**Troponin I (wupA), Drosophila melanogaster**

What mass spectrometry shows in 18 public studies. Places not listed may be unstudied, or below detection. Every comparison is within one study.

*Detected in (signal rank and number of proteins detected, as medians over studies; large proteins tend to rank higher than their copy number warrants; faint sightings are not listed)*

- female reproductive tract	no. 13 of 1700 (1 study)
- flight muscle	no. 33 of 2200 (1 study)
- larva	no. 54 of 5100 (2 studies, 44 to 65)
- whole body	no. 44 of 2500 (4 studies, 36 to 80)
- prepupa	no. 130 of 6900 (1 study)
- head	no. 140 of 4600 (4 studies, 74 to 420)
- male accessory gland	no. 330 of 1500 (1 study)
- testis	no. 720 of 5700 (1 study)
- midgut	no. 530 of 1400 (3 studies, 260 to 540)

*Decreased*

- P. entomophila infection (16 h) vs uninfected, in dissected guts of adult female Drosophila melanogaster: 1.9x (n=5)
- salm knockdown vs wild type, in indirect flight muscles of adult Drosophila melanogaster: 2.1x (n=2)

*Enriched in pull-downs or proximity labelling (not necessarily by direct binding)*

- Sickie co-immunoprecipitation vs mCherry control, in co-immunoprecipitates from Drosophila melanogaster tissue: quantified only in Sickie pull-down (n=3)

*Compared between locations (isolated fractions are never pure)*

- jump muscle vs flight muscle, in Drosophila melanogaster: 1.5x higher (n=2)